# Homo sapiens LRRC75A – Leucine-rich repeat-containing protein 75A

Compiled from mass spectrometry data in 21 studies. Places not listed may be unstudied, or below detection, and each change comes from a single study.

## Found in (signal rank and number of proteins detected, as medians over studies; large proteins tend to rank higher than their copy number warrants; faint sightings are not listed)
- SW1463 cells; #2700 of 8600 (1 study)
- embryonic stem cells; #3200 of 7100 (2 studies, 3100 to 3300)
- 2-cell embryo; #3100 of 6100 (1 study)
- intestinal organoid monolayers (Homo sapiens with microbial community); #3300 of 6300 (1 study)
- MIA PaCa-2 cells; #3800 of 8600 (1 study)
- intestinal epithelial cell monolayers; #3100 of 5500 (1 study)
- jejunal mucosa; #3800 of 6400 (1 study)
- enteroids; #4200 of 6300 (1 study)
- jejunal enterocytes; #4300 of 6200 (1 study)
- GP2d cells; #4500 of 6700 (1 study)
- white matter; #4700 of 6900 (1 study)
- iPSC-derived dopaminergic neurons; #5800 of 8800 (1 study)
- NCI-H660 cells; #6500 of 9500 (1 study)
- LS180 cells; #7200 of 11000 (1 study)

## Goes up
- differentiated cells vs stem cells, in differentiated epithelial cells of human colon organoids grown in vitro vs stem cells of human colon organoids grown in vitro: 1.7-fold (n=3)
- basal-out suspension culture vs Matrigel culture, both in differentiation medium for 6 days, in human jejunal enteroids derived from adult stem cells: 2.8-fold (n=4)
- apical-out suspension culture vs Matrigel culture, both in differentiation medium for 6 days, in human jejunal enteroids derived from adult stem cells: 5.9-fold (n=4)
- large cell neuroendocrine carcinoma vs adenocarcinoma, in early-stage non-small cell lung cancer tumours: 1.6-fold (n=10)
- acidic pH 6.4 vs pH 7.4, both in hypoxia, in human SW1222 colorectal cancer cells: 1.8-fold (n=3)
- day 60 vs day 40, in intact dorsal forebrain-enriched telencephalic organoids grown from human H9 embryonic stem cells: 1.4-fold (n=3)
- Sertoli cell only syndrome vs obstructive azoospermia with normal spermatogenesis, in formalin-fixed paraffin-embedded testis biopsies from men with azoospermia: 8.7-fold (n=9)

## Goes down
- term vs second trimester gestation, in extracellular vesicles isolated from human amniotic fluid: quantified only in Second trimester (n=6)
- FBL knockdown vs scrambled control, 96 h, in cultured human cells: 1.5-fold (n=3)
- squamous cell carcinoma vs adenocarcinoma, in early-stage non-small cell lung cancer tumours: 1.5-fold (n=32)
- IFN-γ (24 h) vs no IFN-γ, both with negative control siRNA, in human NCI-H1944 lung adenocarcinoma cells: 1.5-fold (n=3)
- IFN-γ (48 h) vs no IFN-γ, both with negative control siRNA, in human NCI-H1944 lung adenocarcinoma cells: 1.6-fold (n=3)
- IFN-γ (24 h) vs no IFN-γ, both with PTP4A1 siRNA, in human NCI-H1944 lung adenocarcinoma cells: 1.5-fold (n=3)
- IFN-γ (48 h) vs no IFN-γ, both with PTP4A1 siRNA, in human NCI-H1944 lung adenocarcinoma cells: 1.4-fold (n=3)
- KANSL2 overexpression vs empty-vector control, in human NCI-H929 multiple myeloma cells: 1.4-fold (n=4)